GRIA2, Glutamate receptor 2, Macaca fascicularis

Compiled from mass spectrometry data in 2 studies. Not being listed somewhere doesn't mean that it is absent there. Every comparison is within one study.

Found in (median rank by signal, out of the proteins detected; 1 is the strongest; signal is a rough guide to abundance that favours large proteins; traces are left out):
cerebral cortex: rank 550 of 5300 (1 study)
spinal cord: rank 2600 of 5200 (1 study)

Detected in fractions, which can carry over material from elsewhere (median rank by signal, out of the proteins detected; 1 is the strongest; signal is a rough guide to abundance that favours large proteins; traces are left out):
cerebral cortex, synaptosomes: rank 890 of 7900 (1 study)